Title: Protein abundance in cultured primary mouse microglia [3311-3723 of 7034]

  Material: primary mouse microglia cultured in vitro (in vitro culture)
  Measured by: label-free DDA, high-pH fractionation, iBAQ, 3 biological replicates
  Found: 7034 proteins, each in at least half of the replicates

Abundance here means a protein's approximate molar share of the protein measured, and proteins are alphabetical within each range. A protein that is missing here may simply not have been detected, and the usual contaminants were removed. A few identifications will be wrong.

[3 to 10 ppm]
  Abca1 Phospholipid-transporting ATPase ABCA1
  Abhd16a Phosphatidylserine lipase ABHD16A
  Abhd4 (Lyso)-N-acylphosphatidylethanolamine lipase
  Acaca Acetyl-CoA carboxylase 1
  Acbd5 Acyl-CoA-binding domain-containing protein 5
  Acot8 Acyl-coenzyme A thioesterase 8
  Adam9 Disintegrin and metalloproteinase domain-containing protein 9
  Adar Double-stranded RNA-specific adenosine deaminase
  Ago1 Protein argonaute-1
  Alas1 5-aminolevulinate synthase, non-specific, mitochondrial
  Alg9 Alpha-1,2-mannosyltransferase ALG9
  Ankle2 Ankyrin repeat and LEM domain-containing protein 2
  Apobec3 DNA dC->dU-editing enzyme APOBEC-3
  Appl2 DCC-interacting protein 13-beta
  Arfgap3 ADP-ribosylation factor GTPase-activating protein 3
  Arfrp1 ADP-ribosylation factor-related protein 1
  Arhgap12 Rho GTPase-activating protein 12
  Arl6 ADP-ribosylation factor-like protein 6
  Arrdc1 Arrestin domain-containing protein 1
  Asrgl1 Isoaspartyl peptidase/L-asparaginase
  Atp1a3 Sodium/potassium-transporting ATPase subunit alpha-3
  Atp2c1 Calcium-transporting ATPase type 2C member 1
  Atxn2 Ataxin-2
  B4galt1 Beta-1,4-galactosyltransferase 1
  B4galt5 Beta-1,4-galactosyltransferase 5
  Bcl7b B-cell CLL/lymphoma 7 protein family member B
  Bloc1s1 Biogenesis of lysosome-related organelles complex 1 subunit 1
  Bloc1s3 Biogenesis of lysosome-related organelles complex 1 subunit 3
  Bnip2 BCL2/adenovirus E1B 19 kDa protein-interacting protein 2
  Bop1 Ribosome biogenesis protein BOP1
  Bud23 18S rRNA (guanine-N(7))-methyltransferase
  C9orf72 Guanine nucleotide exchange factor C9orf72 homolog
  Cab39l Calcium-binding protein 39-like
  Carhsp1 Calcium-regulated heat stable protein 1
  Ccdc12 Coiled-coil domain-containing protein 12
  Ccdc51 Mitochondrial potassium channel
  Ccdc9 Coiled-coil domain-containing protein 9
  Ccs Copper chaperone for superoxide dismutase
  Cd1d1/Cd1d2 Antigen-presenting glycoprotein CD1d1
  Cd200r1 Cell surface glycoprotein CD200 receptor 1
  Cdc16 Cell division cycle protein 16 homolog
  Cdc73 Parafibromin
  Cdk1 Cyclin-dependent kinase 1
  Cdk11b Cyclin-dependent kinase 11B
  Cdk18 Cyclin-dependent kinase 18
  Cdk4 Cyclin-dependent kinase 4
  Cdk6 Cyclin-dependent kinase 6
  Cdkn1b Cyclin-dependent kinase inhibitor 1B
  Cdyl2 Chromodomain Y-like protein 2
  Cep170 Centrosomal protein of 170 kDa
  Cetn2 Centrin-2
  Cfap20 Cilia- and flagella-associated protein 20
  Chchd1 Small ribosomal subunit protein mS37
  Chchd6 MICOS complex subunit Mic25
  Chn2 Beta-chimaerin
  Chrac1 Chromatin accessibility complex protein 1
  Clpp ATP-dependent Clp protease proteolytic subunit, mitochondrial
  Clptm1l Lipid scramblase CLPTM1L
  Clpx ATP-dependent clpX-like chaperone, mitochondrial
  Clybl Citramalyl-CoA lyase, mitochondrial
  Cmklr1 Chemerin-like receptor 1
  Cog1 Conserved oligomeric Golgi complex subunit 1
  Cog7 Conserved oligomeric Golgi complex subunit 7
  Coq8b Atypical kinase COQ8B, mitochondrial
  Cpeb4 Cytoplasmic polyadenylation element-binding protein 4
  Cpq Carboxypeptidase Q
  Creld1 Protein disulfide isomerase Creld1
  Crnkl1 Crooked neck-like protein 1
  Crtap Cartilage-associated protein
  Cryzl2 Quinone oxidoreductase-like protein 2
  Csnk1g1 Casein kinase I isoform gamma-1
  Ctdsp1 Carboxy-terminal domain RNA polymerase II polypeptide A small phosphatase 1
  Cuedc2 CUE domain-containing protein 2
  Cutc Copper homeostasis protein cutC homolog
  Cux1 Homeobox protein cut-like 1
  Cwc27 Spliceosome-associated protein CWC27 homolog
  Cx3cr1 CX3C chemokine receptor 1
  Cxcl14 C-X-C motif chemokine 14
  Cyp4v2 Cytochrome P450 4V2
  Dap Death-associated protein 1
  Dck Deoxycytidine kinase
  Dcp1a mRNA-decapping enzyme 1A
  Ddhd2 Triacylglycerol hydrolase DDHD2
  Ddx41 Probable ATP-dependent RNA helicase DDX41
  Ddx47 Probable ATP-dependent RNA helicase DDX47
  Dennd4a DENN domain containing 4A
  Dffa DNA fragmentation factor subunit alpha
  Dgat1 Diacylglycerol O-acyltransferase 1
  Dis3 Exosome complex exonuclease RRP44
  Dis3l2 DIS3-like exonuclease 2
  Dlg1 Disks large homolog 1
  Dnajb12 DnaJ homolog subfamily B member 12
  Dnase1l1 Deoxyribonuclease-1-like 1
  Dock1 Dedicator of cytokinesis protein 1
  Dock11 Dedicator of cytokinesis protein 11
  Dock4 Dedicator of cytokinesis protein 4
  Dock7 Dedicator of cytokinesis protein 7
  Dok3 Docking protein 3
  Dpp8 Dipeptidyl peptidase 8
  Efl1 Elongation factor-like GTPase 1
  Ehbp1l1 EH domain-binding protein 1-like protein 1
  Ei24 Etoposide-induced protein 2.4
  Eif4g3 Eukaryotic translation initiation factor 4 gamma 3
  Elmod2 ELMO domain-containing protein 2
  Elp1 Elongator complex protein 1
  Elp3 Elongator complex protein 3
  Emg1 Ribosomal RNA small subunit methyltransferase NEP1
  Eml3 Echinoderm microtubule-associated protein-like 3
  Epb41 Protein 4.1
  Erbin Erbin
  Erlin1 Erlin-1
  Ermp1 Endoplasmic reticulum metallopeptidase 1
  Exoc6b Exocyst complex component 6B
  Fam114a1 Protein Noxp20
  Fam120b Constitutive coactivator of peroxisome proliferator-activated receptor gamma
  Fam98a Protein FAM98A
  Far1 Fatty acyl-CoA reductase 1
  Fbrsl1 Fibrosin-like 1
  Fbxo6 F-box only protein 6
  Fdxr NADPH:adrenodoxin oxidoreductase, mitochondrial
  Fgl2 Fibroleukin
  Fgr Tyrosine-protein kinase Fgr
  Fkbp10 Peptidyl-prolyl cis-trans isomerase FKBP10
  Fli1 Friend leukemia integration 1 transcription factor
  Fmod Fibromodulin
  Fndc3b Fibronectin type III domain-containing protein 3B
  Folr2 Folate receptor beta
  Fxr2 RNA-binding protein FXR2
  Fxyd5 FXYD domain-containing ion transport regulator 5
  Gab2 GRB2-associated-binding protein 2
  Gale UDP-glucose 4-epimerase
  Galnt1 Polypeptide N-acetylgalactosaminyltransferase 1
  Gamt Guanidinoacetate N-methyltransferase
  Ganc Neutral alpha-glucosidase C
  Gar1 H/ACA ribonucleoprotein complex subunit 1
  Gatad2a Transcriptional repressor p66 alpha
  Gatad2b Transcriptional repressor p66-beta
  Gbf1 Golgi-specific brefeldin A-resistance guanine nucleotide exchange factor 1
  Gbp3 Guanylate-binding protein 3
  Gcdh Glutaryl-CoA dehydrogenase, mitochondrial
  Gfer FAD-linked sulfhydryl oxidase ALR
  Gnl3 Guanine nucleotide-binding protein-like 3
  Golgb1 Golgin B1
  Gopc Golgi-associated PDZ and coiled-coil motif-containing protein
  Gphn Gephyrin
  Gstk1 Glutathione S-transferase kappa 1
  Gstz1 Maleylacetoacetate isomerase
  Hars2 Histidine--tRNA ligase, mitochondrial
  Havcr2 Hepatitis A virus cellular receptor 2 homolog
  Hbs1l HBS1-like protein
  Hccs Holocytochrome c-type synthase
  Hfe Hereditary hemochromatosis protein homolog
  Higd1a HIG1 domain family member 1A, mitochondrial
  Hikeshi Protein Hikeshi
  Hpf1 Histone PARylation factor 1
  Hs2st1 Heparan sulfate 2-O-sulfotransferase 1
  Hscb Iron-sulfur cluster co-chaperone protein HscB
  Hsdl2 Hydroxysteroid dehydrogenase-like protein 2
  Htt Huntingtin
  Igfbp5 Insulin-like growth factor-binding protein 5
  Ilkap Integrin-linked kinase-associated serine/threonine phosphatase 2C
  Inpp5b Type II inositol 1,4,5-trisphosphate 5-phosphatase
  Ints7 Integrator complex subunit 7
  Irf2bpl Probable E3 ubiquitin-protein ligase IRF2BPL
  Itch E3 ubiquitin-protein ligase Itchy
  Itgb3 Integrin beta-3
  Junb Transcription factor JunB
  Kcmf1 E3 ubiquitin-protein ligase KCMF1
  Kiaa2013 Uncharacterized protein KIAA2013
  Kifbp KIF-binding protein
  Krr1 KRR1 small subunit processome component homolog
  Krt7 Keratin, type II cytoskeletal 7
  Lamb1 Laminin subunit beta-1
  Las1l Ribosomal biogenesis protein LAS1L
  Lclat1 Lysocardiolipin acyltransferase 1
  Lcmt1 Leucine carboxyl methyltransferase 1
  Ldlrap1 Low density lipoprotein receptor adapter protein 1
  Lipe Hormone-sensitive lipase
  Lpgat1 Acyl-CoA:lysophosphatidylglycerol acyltransferase 1
  Lrrc8d Volume-regulated anion channel subunit LRRC8D
  Luzp1 Leucine zipper protein 1
  Lyplal1 Lysophospholipase-like protein 1
  Lyz1 Lysozyme C-1
  Maob Amine oxidase [flavin-containing] B
  Map3k3 Mitogen-activated protein kinase kinase kinase 3
  Mbd2 Methyl-CpG-binding domain protein 2
  Mcam Cell surface glycoprotein MUC18
  Mcat Malonyl-CoA-acyl carrier protein transacylase, mitochondrial
  Mccc2 Methylcrotonoyl-CoA carboxylase beta chain, mitochondrial
  Mcf2l Guanine nucleotide exchange factor DBS
  Mfsd5 Molybdate-anion transporter
  Mia2 Melanoma inhibitory activity protein 2
  Mical2 [F-actin]-monooxygenase MICAL2
  Milr1 Allergin-1
  Mlst8 Target of rapamycin complex subunit LST8
  Mlycd Malonyl-CoA decarboxylase, mitochondrial
  Mmab Corrinoid adenosyltransferase MMAB
  Morc3 MORC family CW-type zinc finger protein 3
  Mprip Myosin phosphatase Rho-interacting protein
  Mrpl1 Large ribosomal subunit protein uL1m
  Mrpl17 Large ribosomal subunit protein bL17m
  Mrpl24 Large ribosomal subunit protein uL24m
  Mrpl37 Large ribosomal subunit protein mL37
  Mrpl40 Large ribosomal subunit protein mL40
  Mrpl58 Large ribosomal subunit protein mL62
  Mrpl9 Large ribosomal subunit protein bL9m
  Mrps15 Small ribosomal subunit protein uS15m
  Mrps17 Small ribosomal subunit protein uS17m
  Mrps2 Small ribosomal subunit protein uS2m
  Mrps22 Small ribosomal subunit protein mS22
  Mrps25 Small ribosomal subunit protein mS25
  Mrps30 Large ribosomal subunit protein mL65
  Mrps33 Small ribosomal subunit protein mS33
  Mrps35 Small ribosomal subunit protein mS35
  Mrps5 Small ribosomal subunit protein uS5m
  mt-Nd2 NADH-ubiquinone oxidoreductase chain 2
  Mtfr1l Mitochondrial fission regulator 1-like
  Mtpn Myotrophin
  Mvb12a Multivesicular body subunit 12A
  Naprt Nicotinate phosphoribosyltransferase
  Nasp Nuclear autoantigenic sperm protein
  Nat10 RNA cytidine acetyltransferase
  Ncam1 Neural cell adhesion molecule 1
  Ncbp3 Nuclear cap-binding protein subunit 3
  Nectin2 Nectin-2
  Nelfb Negative elongation factor B
  Neu4 Sialidase-4
  Nfia Nuclear factor 1 A-type
  Nolc1 Nucleolar and coiled-body phosphoprotein 1
  Nt5c3b 7-methylguanosine phosphate-specific 5'-nucleotidase
  Nubp1 Cytosolic Fe-S cluster assembly factor NUBP1
  Nudt16 U8 snoRNA-decapping enzyme
  Nup153 Nuclear pore complex protein Nup153
  Nup214 Nuclear pore complex protein Nup214
  Nup88 Nuclear pore complex protein Nup88
  Nxf1 Nuclear RNA export factor 1
  Oard1 ADP-ribose glycohydrolase OARD1
  Oasl1 2'-5'-oligoadenylate synthase-like protein 1
  Oga Protein O-GlcNAcase
  Oxa1l Mitochondrial inner membrane protein OXA1L
  Oxr1 Oxidation resistance protein 1
  Oxsm 3-oxoacyl-[acyl-carrier-protein] synthase, mitochondrial
  P4ha2 Prolyl 4-hydroxylase subunit alpha-2
  Pak1ip1 p21-activated protein kinase-interacting protein 1
  Papola Poly(A) polymerase alpha
  Parp10 Protein mono-ADP-ribosyltransferase PARP10
  Parp14 Protein mono-ADP-ribosyltransferase PARP14
  Pc Pyruvate carboxylase, mitochondrial
  Pcid2 PCI domain-containing protein 2
  Pcyt2 Ethanolamine-phosphate cytidylyltransferase
  Pdk3 [Pyruvate dehydrogenase (acetyl-transferring)] kinase isozyme 3, mitochondrial
  Peak1 Inactive tyrosine-protein kinase PEAK1
  Pef1 Peflin
  Pes1 Pescadillo homolog
  Pgap1 GPI inositol-deacylase
  Phax Phosphorylated adapter RNA export protein
  Pid1 PTB-containing, cubilin and LRP1-interacting protein
  Pik3c3 Phosphatidylinositol 3-kinase catalytic subunit type 3
  Pik3cb Phosphatidylinositol 4,5-bisphosphate 3-kinase catalytic subunit beta isoform
  Pithd1 PITH domain-containing protein 1
  Pla2g7 Platelet-activating factor acetylhydrolase
  Plaat3 Phospholipase A and acyltransferase 3
  Plekho1 Pleckstrin homology domain-containing family O member 1
  Pofut2 GDP-fucose protein O-fucosyltransferase 2
  Poglut1 Protein O-glucosyltransferase 1
  Poldip2 Polymerase delta-interacting protein 2
  Ppan Suppressor of SWI4 1 homolog
  Ppic Peptidyl-prolyl cis-trans isomerase C
  Ppp1r12c Protein phosphatase 1 regulatory subunit 12C
  Ppp4r2 Serine/threonine-protein phosphatase 4 regulatory subunit 2
  Ppt2 Lysosomal thioesterase PPT2
  Prcc Papillary Renal Cell carcinoma (Translocation-associated)
  Prp4k Serine/threonine-protein kinase PRP4 homolog
  Psmd10 26S proteasome non-ATPase regulatory subunit 10
  Psme3ip1 PSME3-interacting protein
  Ptafr Platelet-activating factor receptor
  Ptar1 Protein prenyltransferase alpha subunit repeat containing 1
  Pten Phosphatidylinositol 3,4,5-trisphosphate 3-phosphatase and dual-specificity protein phosphatase PTEN
  Ptpn9 Tyrosine-protein phosphatase non-receptor type 9
  Pum3 Pumilio homolog 3
  Pus1 Pseudouridylate synthase 1 homolog
  Pusl1 tRNA pseudouridine synthase-like 1
  Pxk PX domain-containing protein kinase-like protein
  Q80X32 UPF0461 protein C5orf24 homolog
  Qrich1 Transcriptional regulator QRICH1
  Rab11fip1 Rab11 family-interacting protein 1
  Rab7b Ras-related protein Rab-7b
  Rabif Guanine nucleotide exchange factor MSS4
  Rabl6 Rab-like protein 6
  Ramac RNA guanine-N7 methyltransferase activating subunit
  Raph1 Ras association (RalGDS/AF-6) and pleckstrin homology domains 1
  Rbmx2 RNA-binding motif protein, X-linked 2
  Rcbtb2 RCC1 and BTB domain-containing protein 2
  Rdh5 Retinol dehydrogenase 5
  Rhbdf2 Inactive rhomboid protein 2
  Rhot2 Mitochondrial Rho GTPase 2
  Riok3 Serine/threonine-protein kinase RIO3
  Ripk2 Receptor-interacting serine/threonine-protein kinase 2
  Ripk3 Receptor-interacting serine/threonine-protein kinase 3
  Rnf13 E3 ubiquitin-protein ligase RNF13
  Rnf2 E3 ubiquitin-protein ligase RING2
  Rnf31 E3 ubiquitin-protein ligase RNF31
  Rps6ka4 Ribosomal protein S6 kinase alpha-4
  Rps6ka5 Ribosomal protein S6 kinase alpha-5
  Rrp9 U3 small nucleolar RNA-interacting protein 2
  Rxfp1 Relaxin receptor 1
  Sash1 SAM and SH3 domain-containing protein 1
  Scamp4 Secretory carrier-associated membrane protein 4
  Scamp5 Secretory carrier-associated membrane protein 5
  Sccpdh Saccharopine dehydrogenase-like oxidoreductase
  Sec16a Protein transport protein Sec16A
  Sephs2 Selenide, water dikinase 2
  Serpinb8 Serpin B8
  Sf3b4 Splicing factor 3B subunit 4
  Shc1 SHC-transforming protein 1
  Siae Sialate O-acetylesterase
  Slain2 SLAIN motif-containing protein 2
  Slc25a45 Solute carrier family 25 member 45
  Slc35e1 Solute carrier family 35 member E1
  Slc36a1 Proton-coupled amino acid transporter 1
  Slc38a7 Sodium-coupled neutral amino acid transporter 7
  Slc39a11 Zinc transporter ZIP11
  Slc46a1 Proton-coupled folate transporter
  Slc7a11 Cystine/glutamate transporter
  Slc9a9 Sodium/hydrogen exchanger 9
  Slmap Sarcolemmal membrane-associated protein
  Sltm SAFB-like transcription modulator
  Smchd1 Structural maintenance of chromosomes flexible hinge domain-containing protein 1
  Smg9 Nonsense-mediated mRNA decay factor SMG9
  Smpd4 Sphingomyelin phosphodiesterase 4
  Smyd5 Protein-lysine N-trimethyltransferase SMYD5
  Snx7 Sorting nexin-7
  Sp3 Transcription factor Sp3
  Srd5a3 Polyprenal reductase
  Srpk1 SRSF protein kinase 1
  Stag2 Cohesin subunit SA-2
  Stambp STAM-binding protein
  Stx16 Syntaxin-16
  Stx17 Syntaxin-17
  Stx18 Syntaxin-18
  Stxbp1 Syntaxin-binding protein 1
  Sumf1 Formylglycine-generating enzyme
  Supt6h Transcription elongation factor SPT6
  Sympk Symplekin
  Tacc1 Transforming acidic coiled-coil-containing protein 1
  Tada3 Transcriptional adapter 3
  Tamm41 Phosphatidate cytidylyltransferase, mitochondrial
  Tanc2 Protein TANC2
  Tapt1 Transmembrane anterior posterior transformation protein 1
  Tbcc Tubulin-specific chaperone C
  Tbce Tubulin-specific chaperone E
  Tbrg4 FAST kinase domain-containing protein 4
  Tecpr1 Tectonin beta-propeller repeat-containing protein 1
  Tfe3 Transcription factor E3
  Tfeb Transcription factor EB
  Tfip11 Tuftelin-interacting protein 11
  Tfpi Tissue factor pathway inhibitor
  Thap11 THAP domain-containing protein 11
  Thoc2 THO complex subunit 2
  Thoc5 THO complex subunit 5 homolog
  Thoc7 THO complex subunit 7 homolog
  Thy1 Thy-1 membrane glycoprotein
  Tigar Fructose-2,6-bisphosphatase TIGAR
  Tm9sf1 Transmembrane 9 superfamily member 1
  Tmem87a Transmembrane protein 87A
  Tor1a Torsin-1A
  Tprg1l Tumor protein p63-regulated gene 1-like protein
  Tprkb EKC/KEOPS complex subunit Tprkb
  Trafd1 TRAF-type zinc finger domain-containing protein 1
  Trim30a Tripartite motif-containing protein 30A
  Trim34a E3 ubiquitin-protein ligase TRIM34A
  Trim65 E3 ubiquitin-protein ligase TRIM65
  Trip10 Cdc42-interacting protein 4
  Trip11 Thyroid hormone receptor interactor 11
  Ttc39b Tetratricopeptide repeat protein 39B
  Txnl4a Thioredoxin-like protein 4A
  Uaca Uveal autoantigen with coiled-coil domains and ankyrin repeats
  Ubac2 Ubiquitin-associated domain-containing protein 2
  Ubap1 Ubiquitin-associated protein 1
  Ubash3b Ubiquitin-associated and SH3 domain-containing protein B
  Ube2b Ubiquitin-conjugating enzyme E2 B
  Ube2f NEDD8-conjugating enzyme UBE2F
  Ube4b Ubiquitin conjugation factor E4 B
  Ubl3 Ubiquitin-like protein 3
  Ubl4a Ubiquitin-like protein 4A
  Ubp1 Upstream-binding protein 1
  Unc119b Protein unc-119 homolog B
  Unc45a Protein unc-45 homolog A
  Usf2 Upstream stimulatory factor 2
  Usp19 Ubiquitin carboxyl-terminal hydrolase 19
  Usp24 Ubiquitin carboxyl-terminal hydrolase 24
  Usp25 Ubiquitin carboxyl-terminal hydrolase 25
  Utp15 U3 small nucleolar RNA-associated protein 15 homolog
  Vipas39 Spermatogenesis-defective protein 39 homolog
  Vma12 Vacuolar ATPase assembly protein VMA12
  Vps37b Vacuolar protein sorting-associated protein 37B
  Vps50 Syndetin
  Wdr13 WD repeat-containing protein 13
  Wdr41 WD repeat-containing protein 41
  Wdr44 WD repeat-containing protein 44
  Wdr7 WD repeat-containing protein 7
  Wdsub1 WD repeat, SAM and U-box domain-containing protein 1
  Xaf1 XIAP-associated factor 1
  Xrn1 5'-3' exoribonuclease 1
  Yme1l1 ATP-dependent zinc metalloprotease YME1L1
  Ythdf1 YTH domain-containing family protein 1
  Yy1 Transcriptional repressor protein YY1
  Zc3h18 Zinc finger CCCH domain-containing protein 18
  Zcchc8 Zinc finger CCHC domain-containing protein 8
  Znf385a Zinc finger protein 385A
  Znf622 Cytoplasmic 60S subunit biogenesis factor ZNF622
  Znf706 Zinc finger protein 706
  Zwint Outer kinetochore KNL1 complex subunit ZWINT